**Homo sapiens AGA (N(4)-(beta-N-acetylglucosaminyl)-L-asparaginase) [P20933] (entries 1 to 229 of 459)**

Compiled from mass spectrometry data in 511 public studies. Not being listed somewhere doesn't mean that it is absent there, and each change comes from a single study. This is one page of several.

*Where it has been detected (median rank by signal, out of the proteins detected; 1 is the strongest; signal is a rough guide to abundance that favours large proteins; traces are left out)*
• skin tumor | #220 of 6500 (1 study)
• intestine | #300 of 2600 (1 study)
• prostate cancer organoids | #510 of 7100 (1 study)
• feces | #150 of 610 (1 study)
• feces (microbial community with Homo sapiens) | #94 of 180 (1 study)
• sweat | #220 of 920 (2 studies, 220 to 230)
• seminal plasma | #220 of 780 (1 study)
• retinal pigment epithelium | #680 of 7100 (1 study)
• stool | #200 of 370 (1 study)
• semen | #400 of 1300 (2 studies, 340 to 460)
• aqueous humor | #310 of 740 (6 studies, 210 to 510)
• patient-derived tumoroids | #960 of 6600 (1 study)
• cerebrospinal fluid | #370 of 960 (16 studies, middle half 310 to 460)
• saliva | #330 of 770 (3 studies, 230 to 510)
• melanoma | #1100 of 7300 (3 studies, 1100 to 4100)
• pancreatic neuroendocrine neoplasm | #1100 of 7000 (1 study)
• urine | #540 of 1700 (6 studies, 240 to 1500)
• vitreous humor | #310 of 560 (3 studies, 270 to 380)
• adipose tissue mast cells | #730 of 3000 (1 study)
• choroid plexus organoids | #1100 of 6300 (1 study)
• stratum corneum | #830 of 3500 (1 study)
• skin mast cells | #780 of 2900 (1 study)
• articular chondrocytes | #1200 of 7200 (1 study)
• sputum | #620 of 1800 (3 studies, 490 to 860)
• iPSC-derived microglia | #990 of 4500 (2 studies, 960 to 1000)
• hepatocyte-like cells | #850 of 3300 (1 study)
• colon goblet cells | #1200 of 6800 (1 study)
• iPSC-derived endothelial cells | #1300 of 6700 (1 study)
• tear fluid | #870 of 3000 (3 studies, 590 to 1600)
• motor cortex | #880 of 3000 (1 study)
• epidermis | #650 of 1700 (2 studies, 640 to 660)
• neutrophils | #880 of 2900 (5 studies, 760 to 1800)
• uterine fluid | #810 of 2400 (1 study)
• nasal secretions | #610 of 1400 (1 study)
• epithelium overlying fibroblastic foci | #840 of 2500 (1 study)
• differentiated neurons | #950 of 3200 (1 study)
• umbilical cord blood | #810 of 2200 (1 study)
• H460 cells | #1400 of 6500 (1 study)
• small airway | #920 of 2600 (1 study)
• HEL cells | #1300 of 5500 (1 study)
• diffuse intrinsic pontine glioma cells | #1100 of 3800 (1 study)
• pheochromocytoma cells | #1100 of 3600 (1 study)
• iPSC-derived astrocytes | #1500 of 6800 (4 studies, 300 to 2100)
• alveoli | #710 of 1400 (1 study)
• AML cells | #1400 of 5400 (2 studies, 1200 to 1600)
• valve interstitial cells | #1700 of 7600 (1 study)
• colorectal adenoma | #1400 of 5200 (2 studies, 1400 to 1500)
• VL-17A cells | #1600 of 6100 (1 study)
• AGS cells | #1500 of 5300 (3 studies, 1100 to 3600)
• melanoma tumor | #1100 of 2700 (1 study)
• intermediate monocytes | #1300 of 4100 (1 study)
• skull | #1300 of 4200 (2 studies, 570 to 2100)
• KMS-34 cells | #1500 of 4700 (1 study)
• hTERT-BJ-5ta fibroblasts | #1000 of 2300 (1 study)
• MCF7 and T47D cells | #1900 of 7400 (1 study)
• vertebra | #1700 of 5700 (1 study)
• dermal fibroblasts | #1700 of 5700 (6 studies, 780 to 3000)
• oral squamous cell carcinoma | #1500 of 4600 (1 study)
• adrenal gland | #1900 of 6900 (2 studies, 1500 to 2300)
• exocrine pancreas | #1700 of 5800 (2 studies, 1700 to 1800)
• amniotic fluid cells | #1100 of 2200 (2 studies, 780 to 1400)
• bone marrow mesenchymal stromal cells | #1600 of 4800 (2 studies, 750 to 2400)
• peripheral blood AML blasts | #1700 of 5500 (1 study)
• vertebra bone marrow | #1700 of 5400 (1 study)
• bronchoalveolar lavage fluid | #1000 of 2000 (1 study)
• skin | #1200 of 2700 (7 studies, 55 to 1800)
• coronary artery endothelial cells | #1600 of 4800 (1 study)
• mature monocyte-derived dendritic cells (Homo sapiens with human herpesvirus 2) | #1500 of 3800 (1 study)
• lung tumor | #1900 of 6600 (3 studies, 1500 to 2200)
• podocytes | #1200 of 2400 (1 study)
• bone marrow plasma cells | #1700 of 4900 (2 studies, 900 to 2500)
• transplanted colon organoids | #1600 of 4700 (1 study)
• blood neutrophils | #1500 of 3800 (9 studies, middle half 1100 to 1600)
• leukemic stem/progenitor cells | #2200 of 7800 (1 study)
• pancreatic stellate cells | #880 of 1300 (1 study)
• synovial fibroblasts | #1900 of 6000 (1 study)
• peripheral blood leukemia cells | #1900 of 5600 (3 studies, 1300 to 2000)
• thoracic aorta | #2000 of 6800 (1 study)
• SK-N-SH cells (Homo sapiens with Severe acute respiratory syndrome coronavirus 2) | #1700 of 4600 (1 study)
• AMO-1 cells | #1800 of 5300 (1 study)
• sperm | #1500 of 3600 (4 studies, 1100 to 5200)
• BJ-5ta cells | #2100 of 6400 (1 study)
• endothelial colony forming cells | #2300 of 8300 (1 study)
• EBC-1 cells | #1800 of 5000 (2 studies, 1700 to 2000)
• pelvis | #1900 of 5400 (1 study)
• urinary bladder | #1800 of 4600 (1 study)
• organotypic epidermis | #2100 of 6700 (1 study)
• white matter | #1600 of 3600 (1 study)
• monocyte-derived mature dendritic cells (Homo sapiens with Human alphaherpesvirus 2) | #1600 of 3900 (1 study)
• mature monocyte-derived dendritic cells | #1600 of 3800 (1 study)
• mobilized peripheral blood CD34+ cells | #2400 of 8300 (1 study)
• MD55A3 cells | #2300 of 7700 (1 study)
• BT-474 cells | #2400 of 8000 (2 studies, 980 to 3800)
• pancreatic islets | #1800 of 4700 (3 studies, 1500 to 2500)
• cardiac fibroblasts | #1700 of 3900 (1 study)
• lung | #2300 of 7300 (4 studies, 1700 to 4800)
• hepatic progenitor cells | #1600 of 3400 (1 study)
• kidney tubulointerstitium | #2300 of 6800 (1 study)
• pancreatic tumor | #2400 of 7600 (3 studies, 1600 to 6000)
• colon | #1900 of 4400 (3 studies, 1600 to 3000)
• ARPE-19 cells | #2500 of 8300 (1 study)
• microglia | #2400 of 7200 (1 study)
• fibroblasts (Homo sapiens with Human betaherpesvirus 5) | #2300 of 6900 (1 study)
• keratinocytes | #2000 of 4900 (1 study)
• brain organoids (Homo sapiens with Oropouche virus) | #2100 of 5200 (1 study)
• fibroblasts | #2400 of 6800 (5 studies, 1600 to 5100)
• N/TERT-1 keratinocytes | #2400 of 6900 (1 study)
• brainstem | #1800 of 4000 (1 study)
• WM-266-4 cells | #1400 of 2500 (1 study)
• monocyte-derived macrophages | #2000 of 4600 (4 studies, 1800 to 3300)
• monocyte-derived mature dendritic cells | #1800 of 3900 (1 study)
• ReN-derived astrocytes | #1400 of 2300 (1 study)
• blood outgrowth endothelial cells | #2700 of 8300 (1 study)
• nasal epithelium ALI culture | #2000 of 4300 (1 study)
• T-ALL cells | #2600 of 7500 (1 study)
• breast tumor | #1900 of 4000 (4 studies, 710 to 2800)
• honeycomb cyst airway | #1800 of 3500 (1 study)
• liver metastasis | #2500 of 7000 (1 study)
• spleen | #1700 of 3200 (1 study)
• MV4-11 cells | #2500 of 6700 (4 studies, 1200 to 5400)
• nasal epithelium ALI culture (Homo sapiens with Severe acute respiratory syndrome coronavirus 2) | #2000 of 4300 (1 study)
• cerebral organoids | #2600 of 7200 (4 studies, 760 to 3400)
• OMM2.3 cells | #1800 of 3300 (1 study)
• thyroid gland | #2000 of 4100 (2 studies, 1500 to 2400)
• tumor | #2400 of 6200 (1 study)
• cardiac endothelial cells | #2800 of 8400 (1 study)
• CD3+ T cells | #1700 of 3100 (1 study)
• HL-60 cells | #2400 of 5700 (1 study)
• skin fibroblasts | #2200 of 5100 (4 studies, 1400 to 2800)
• T cells | #2000 of 4200 (2 studies, 1700 to 2300)
• exocrine pancreas parenchyma | #2400 of 5900 (1 study)
• THP-1 cells (Homo sapiens with Semliki Forest virus) | #2200 of 4900 (1 study)
• kidney tubules | #2200 of 5000 (1 study)
• THP-1 macrophages | #2300 of 5200 (4 studies, 740 to 3200)
• monocytes | #2000 of 3900 (1 study)
• liver endothelial cells | #2900 of 8400 (1 study)
• iPSC-derived cardiomyocytes | #3300 of 11000 (1 study)
• cholangiocytes | #2800 of 7500 (1 study)
• HUVEC | #2900 of 8500 (3 studies, 1400 to 3400)
• AML blasts | #2400 of 5800 (2 studies, 2200 to 2700)
• macrophages | #1900 of 3600 (2 studies, 1400 to 2500)
• Ewing sarcoma cells | #2800 of 7300 (1 study)
• embryoid bodies | #2200 of 4700 (1 study)
• CD8+ T cells | #1600 of 2400 (2 studies, 1400 to 1700)
• OCI-AML3 cells | #2300 of 5200 (2 studies, 1900 to 2800)
• pluripotent stem cells | #2400 of 5600 (1 study)
• iPSC-derived macrophages | #2500 of 6100 (2 studies, 1900 to 3200)
• pancreas | #1700 of 2600 (5 studies, 740 to 2700)
• HFF-1 cells | #2800 of 7200 (2 studies, 2500 to 3100)
• astrocytes (Homo sapiens with Severe acute respiratory syndrome coronavirus 2) | #2500 of 5600 (1 study)
• LNCaP cells | #2900 of 7700 (2 studies, 1800 to 4000)
• THP-1 cells | #2600 of 6000 (9 studies, middle half 1700 to 3100)
• skin-derived mast cells | #2100 of 4100 (1 study)
• MCF10A cells | #2900 of 7200 (3 studies, 1700 to 5700)
• ML-2 cells | #2600 of 5800 (1 study)
• mature monocyte-derived dendritic cells (Homo sapiens with human herpesvirus 1) | #2100 of 3800 (1 study)
• astrocytes (Homo sapiens with Human immunodeficiency virus 1 with Severe acute respiratory syndrome coronavirus 2) | #2500 of 5600 (1 study)
• meninges | #1900 of 3100 (1 study)
• skin organoid epidermis | #2900 of 7100 (1 study)
• MCF-7 cells | #2900 of 7300 (12 studies, middle half 2000 to 3500)
• entorhinal cortex | #2400 of 4800 (1 study)
• astrocytes | #2600 of 5600 (1 study)
• LNCaP AI cells | #2900 of 6700 (1 study)
• KBM-7 cells | #3000 of 7500 (1 study)
• iPSC-derived neural cells | #3200 of 8300 (1 study)
• aortic endothelial cells | #3300 of 8600 (1 study)
• jejunal enteroids | #2900 of 6700 (1 study)
• HAP1 cells | #3100 of 7800 (4 studies, 1800 to 6400)
• HGEK-16 gingival keratinocytes | #2000 of 3100 (1 study)
• monocyte-derived mature dendritic cells (Homo sapiens with Human alphaherpesvirus 1) | #2200 of 3900 (1 study)
• HGEK-16 gingival keratinocytes (Homo sapiens with Aggregatibacter actinomycetemcomitans) | #2000 of 3300 (1 study)
• liver | #2700 of 6000 (7 studies, 2600 to 4200)
• mesenchymal stem cells | #2000 of 3300 (1 study)
• HFF-1 cells (Homo sapiens with Human betaherpesvirus 5) | #2500 of 5100 (1 study)
• 1BR3-hTERT cells | #3100 of 7400 (1 study)
• thymus | #2000 of 3100 (1 study)
• MM.1S cells | #2600 of 5400 (4 studies, 2000 to 2900)
• LN-229 cells | #1900 of 2900 (1 study)
• glioblastoma primary cells | #2000 of 3200 (1 study)
• HGEK-16 gingival keratinocytes (Homo sapiens with Aggregatibacter aphrophilus) | #2100 of 3300 (1 study)
• coronary artery smooth muscle cells | #2200 of 3600 (2 studies)
• iPSC-derived dopaminergic neurons | #3400 of 8800 (1 study)
• kidney cortex | #2900 of 6200 (1 study)
• SNU-423 cells | #3000 of 6600 (1 study)
• primary hepatocytes | #2700 of 5400 (2 studies, 2300 to 3100)
• prostate cancer cells | #3400 of 8400 (2 studies, 3300 to 3500)
• U-937 cells | #2600 of 5100 (2 studies, 2100 to 3100)
• TT cells | #3300 of 8100 (1 study)
• neural progenitor cells | #3000 of 6700 (2 studies, 3000 to 3100)
• rectal cancer | #2300 of 4000 (1 study)
• kidney endothelial cells | #3400 of 8500 (1 study)
• HFFF2 cells | #3000 of 6700 (1 study)
• peripheral blood leukocytes | #2400 of 4100 (1 study)
• A375 cells | #2900 of 6000 (3 studies, 1900 to 3800)
• double-positive cells | #2800 of 5800 (1 study)
• neurons | #2800 of 5800 (1 study)
• HepG2 cells | #3400 of 7800 (8 studies, middle half 2900 to 3900)
• HGEK-16 gingival keratinocytes (Homo sapiens with Aggregatibacter aphrophilus with Aggregatibacter actinomycetemcomitans) | #2200 of 3300 (1 study)
• iPSC-derived astrocytes (Homo sapiens with JC polyomavirus) | #3400 of 7600 (1 study)
• lung adenocarcinoma cells | #3300 of 7100 (2 studies, 3100 to 3400)
• EOL-1 cells | #3000 of 5900 (1 study)
• pelvis bone marrow | #2900 of 5500 (1 study)
• Calu-3 cells | #3400 of 7400 (2 studies, 2300 to 4500)
• jejunal mucosa | #3100 of 6400 (1 study)
• ileum | #2300 of 3500 (1 study)
• HK-2 cells (Homo sapiens with Severe acute respiratory syndrome coronavirus 2) | #2600 of 4300 (1 study)
• Merkel cell carcinoma xenograft tumor (Homo sapiens with Mus musculus) | #4100 of 11000 (1 study)
• SK-MEL-28 cells | #4100 of 11000 (1 study)
• LS1034 cells | #3500 of 7900 (1 study)
• HepAD38 cells | #2600 of 4400 (1 study)
• U251 cells | #3200 of 6600 (2 studies, 2900 to 3500)
• JJN-3 cells | #3700 of 8400 (1 study)
• CD4+CCR6+ T cells | #2900 of 5000 (1 study)
• SIG-M5 cells | #3100 of 5800 (1 study)
• ovarian tumor | #3500 of 7300 (1 study)
• testis | #3100 of 5700 (1 study)
• pancreatic stroma | #3000 of 5300 (1 study)
• tonsil | #2900 of 5000 (1 study)
• lung endothelial cells | #3800 of 8500 (1 study)
• HEK293T cells | #3100 of 5800 (13 studies, middle half 2800 to 4500)
• jejunal enterocytes | #3200 of 6200 (1 study)
• HEK293 cells | #3500 of 7200 (11 studies, middle half 2800 to 4400)
• kidney tubular epithelial cells | #4000 of 9200 (1 study)
• DKFZ-BT66 cells | #3100 of 5700 (1 study)
• Mono-Mac-6 cells | #3200 of 6000 (1 study)
• cardiac organoids | #3400 of 6600 (1 study)
• WaGa cells (Homo sapiens with Merkel cell polyomavirus) | #2700 of 4200 (1 study)
• MKL-1 cells (Homo sapiens with Merkel cell polyomavirus) | #2600 of 3900 (1 study)
• head and neck squamous cell carcinoma tumor | #4000 of 9200 (1 study)